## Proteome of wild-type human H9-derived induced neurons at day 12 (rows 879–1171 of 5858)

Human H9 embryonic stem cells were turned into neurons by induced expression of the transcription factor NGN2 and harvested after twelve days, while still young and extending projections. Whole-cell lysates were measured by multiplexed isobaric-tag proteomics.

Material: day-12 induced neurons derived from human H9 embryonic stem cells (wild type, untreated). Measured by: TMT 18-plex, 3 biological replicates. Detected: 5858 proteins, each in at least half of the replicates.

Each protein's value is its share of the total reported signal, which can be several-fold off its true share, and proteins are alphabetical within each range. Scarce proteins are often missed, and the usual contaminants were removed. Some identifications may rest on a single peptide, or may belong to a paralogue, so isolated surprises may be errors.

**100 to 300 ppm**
- AASS [Q9UDR5]
- ABRAXAS2 [Q15018]
- ACAT2 [Q9BWD1]
- ADD2 [P35612]
- AGO1 [Q9UL18]
- AGPS [O00116]
- AHCTF1 [Q8WYP5]
- AKAP1 [Q92667]
- ALDH1B1 [P30837]
- ALDH2 [P05091]
- ALDH6A1 [Q02252]
- ALDH9A1 [P49189]
- AMPH [P49418]
- AP1B1 [Q10567]
- AP3D1 [O14617]
- AP3M1 [Q9Y2T2]
- APP [P05067]
- ARID1B [Q8NFD5]
- ARID3B [Q8IVW6]
- ARL3 [P36405]
- ARPC1A [Q92747]
- ASRGL1 [Q7L266]
- ATIC [P31939]
- ATM [Q13315]
- ATRX [P46100]
- ATXN2L [Q8WWM7]
- BACC1 [Q8IXM2]
- BAZ2B [Q9UIF8]
- BLOC1S1 [P78537]
- BOD1L1 [Q8NFC6]
- BRD4 [O60885]
- BUB3 [O43684]
- CAMKV [Q8NCB2]
- CAPZB [P47756]
- CCDC90B [Q9GZT6]
- CCT6A [P40227]
- CDC27 [P30260]
- CDC5L [Q99459]
- CELSR2 [Q9HCU4]
- CHN1 [P15882]
- CHTOP [Q9Y3Y2]
- CLASP2 [E7EW49]
- CLPTM1 [O96005]
- CMAS [Q8NFW8]
- COL6A1 [P12109]
- CORO7 [P57737]
- CPNE1 [Q99829]
- CPS1 [P31327]
- CRAT [P43155]
- CSNK2A1 [P68400]
- CSNK2B [P67870]
- CTNNA1 [P35221]
- CTNNB1 [P35222]
- CTTNBP2NL [Q9P2B4]
- CYFIP1 [Q7L576]
- DDX1 [Q92499]
- DDX17 [Q92841]
- DDX23 [Q9BUQ8]
- DDX47 [Q9H0S4]
- DHX15 [O43143]
- DIABLO [Q9NR28]
- DIS3 [Q9Y2L1]
- DKC1 [O60832]
- DNM1L [O00429]
- DOCK11 [Q5JSL3]
- ECI1 [P42126]
- EDC4 [Q6P2E9]
- EHD1 [Q9H4M9]
- EIF3E [P60228]
- EIF3L [Q9Y262]
- EIF4A1 [P60842]
- EIF4H [Q15056]
- EIF5B [O60841]
- ERLIN1 [O75477]
- ERLIN2 [O94905]
- ESD [P10768]
- ESYT1 [Q9BSJ8]
- EXOC4 [Q96A65]
- EXOC6B [Q9Y2D4]
- FARP1 [Q9Y4F1]
- FBL [P22087]
- FBLL1 [A6NHQ2]
- FKBP10 [Q96AY3]
- FKBP7 [Q9Y680]
- FKBP9 [O95302]
- FXR1 [P51114]
- G3BP2 [Q9UN86]
- GABARAPL2 [P60520]
- GAPVD1 [Q14C86]
- GCN1 [Q92616]
- GEMIN5 [Q8TEQ6]
- GGA1 [Q9UJY5]
- GID8 [Q9NWU2]
- GLUD1 [P00367]
- GLYR1 [Q49A26]
- GMPR2 [Q9P2T1]
- GNE [Q9Y223]
- GOLGB1 [Q14789]
- GPD2 [P43304]
- GPHN [Q9NQX3]
- GRHPR [Q9UBQ7]
- GSTK1 [Q9Y2Q3]
- GSTM2 [P28161]
- GSTO1 [P78417]
- GUSB [P08236]
- HBS1L [Q9Y450]
- HDDC2 [Q7Z4H3]
- HIP1 [O00291]
- HMGCS1 [Q01581]
- HNRNPF [P52597]
- HUWE1 [Q7Z6Z7]
- IMPA1 [P29218]
- IQGAP1 [P46940]
- ITGA7 [Q13683]
- ITSN1 [Q15811]
- JPT2 [Q9H910]
- KDM5C [P41229]
- KHDRBS3 [O75525]
- KIF1A [Q12756]
- KLC1 [Q07866]
- LAMA5 [O15230]
- LDB3 [O75112]
- LETM1 [O95202]
- LMNB2 [J9JID7]
- LYPLA1 [O75608]
- MAGED2 [Q9UNF1]
- MAP6 [Q96JE9]
- MAPRE2 [Q15555]
- MAT2B [Q9NZL9]
- MCM3 [P25205]
- MCM6 [Q14566]
- MDC1 [Q14676]
- MDH1 [P40925]
- ME2 [P23368]
- MMUT [P22033]
- MPP2 [Q14168]
- MRPL39 [Q9NYK5]
- MRPS15 [P82914]
- MSH6 [P52701]
- MTHFD1 [P11586]
- MTMR6 [Q9Y217]
- MTOR [P42345]
- MYL6B [P14649]
- NAA15 [Q9BXJ9]
- NAA50 [Q9GZZ1]
- NAE1 [Q13564]
- NANS [Q9NR45]
- NCBP2 [P52298]
- NDUFA13 [Q9P0J0]
- NDUFAF4 [Q9P032]
- NDUFS2 [O75306]
- NELFB [Q8WX92]
- NFASC [O94856]
- NOC2L [Q9Y3T9]
- NOSIP [Q9Y314]
- NPR2 [P20594]
- NUCB2 [P80303]
- NUP155 [O75694]
- NUP54 [Q7Z3B4]
- NVL [O15381]
- OCIAD1 [Q9NX40]
- OGT [O15294]
- PAF1 [Q8N7H5]
- PAK3 [O75914]
- PAPSS1 [O43252]
- PBDC1 [Q9BVG4]
- PCBP2 [Q15366]
- PCCB [P05166]
- PCNA [P12004]
- PDCD11 [Q14690]
- PDHA1 [P08559]
- PDIA5 [Q14554]
- PDXP [Q96GD0]
- PEX14 [O75381]
- PGLS [O95336]
- PGM1 [P36871]
- PHF3 [Q92576]
- PITPNA [Q00169]
- PITPNB [P48739]
- PITRM1 [Q5JRX3]
- PLD3 [Q8IV08]
- PLEKHA5 [Q9HAU0]
- PLXNA1 [Q9UIW2]
- PLXNA3 [P51805]
- PMPCA [Q10713]
- PNP [P00491]
- POGZ [Q7Z3K3]
- POLR2B [P30876]
- PPIL4 [Q8WUA2]
- PPME1 [Q9Y570]
- PPP1R17 [O96001]
- PPP4R3A [Q6IN85]
- PREX1 [Q8TCU6]
- PRKCSH [K7ELL7]
- PRPF6 [O94906]
- PRRC1 [Q96M27]
- PRRC2B [Q5JSZ5]
- PRRC2C [Q9Y520]
- PSMB5 [P28074]
- PSME1 [Q06323]
- PTBP3 [O95758]
- PTCD3 [Q96EY7]
- PTK2 [Q05397]
- PUF60 [Q9UHX1]
- PYM1 [Q9BRP8]
- RAB3GAP1 [Q15042]
- RAB6B [Q9NRW1]
- RACK1 [P63244]
- RANBP1 [P43487]
- RBBP5 [Q15291]
- RBM10 [P98175]
- RBM14 [Q96PK6]
- RBP1 [P09455]
- RCC2 [Q9P258]
- RCN2 [Q14257]
- RDH11 [Q8TC12]
- RDX [P35241]
- RELCH [Q9P260]
- RNMT [O43148]
- RNPS1 [Q15287]
- RPL31 [P62899]
- RPN1 [P04843]
- RPS20 [P60866]
- RPS21 [P63220]
- RPS25 [P62851]
- RPSA [P08865]
- RTCA [O00442]
- SAP18 [O00422]
- SARS2 [Q9NP81]
- SCML2 [Q9UQR0]
- SCYL1 [Q96KG9]
- SDCBP [O00560]
- SEC23IP [Q9Y6Y8]
- SERPINI1 [Q99574]
- SHMT2 [P34897]
- SHTN1 [A0MZ66]
- SIN3A [Q96ST3]
- SKIC3 [Q6PGP7]
- SLC16A1 [P53985]
- SLC25A11 [Q02978]
- SLC25A24 [Q6NUK1]
- SLMAP [Q14BN4]
- SLTM [Q9NWH9]
- SMC4 [Q9NTJ3]
- SMU1 [Q2TAY7]
- SNX30 [Q5VWJ9]
- SOD2 [P04179]
- SRP54 [P61011]
- SSBP3 [Q9BWW4]
- STAM [Q92783]
- STAU1 [O95793]
- STXBP1 [P61764]
- SUCLG1 [P53597]
- SUPT5H [O00267]
- SUPT6H [Q7KZ85]
- SVIL [O95425]
- SYMPK [Q92797]
- TBCE [Q15813]
- TEX10 [Q9NXF1]
- TJP1 [G3V1L9]
- TLN1 [Q9Y490]
- TMPO [P42166]
- TNKS1BP1 [Q9C0C2]
- TNPO1 [Q92973]
- TOLLIP [Q9H0E2]
- TP53BP2 [Q13625]
- TRAPPC1 [Q9Y5R8]
- TRIR [Q9BQ61]
- TRMT10C [Q7L0Y3]
- TSG101 [Q99816]
- TXLNA [P40222]
- TXNRD1 [Q16881]
- UBE2O [Q9C0C9]
- UBFD1 [O14562]
- UBQLN2 [Q9UHD9]
- UBR4 [Q5T4S7]
- UCHL1 [P09936]
- UCHL5 [Q9Y5K5]
- UNC5C [O95185]
- USP14 [P54578]
- VAPB [O95292]
- VDAC3 [Q9Y277]
- VIRMA [Q69YN4]
- VPS35 [Q96QK1]
- VPS36 [Q86VN1]
- VPS39 [Q96JC1]
- VTA1 [Q9NP79]
- WASF1 [Q92558]
- WASHC2A [Q641Q2]
- WIPF2 [Q8TF74]
- WNK1 [Q9H4A3]
- XPO5 [Q9HAV4]
- ZFYVE16 [Q7Z3T8]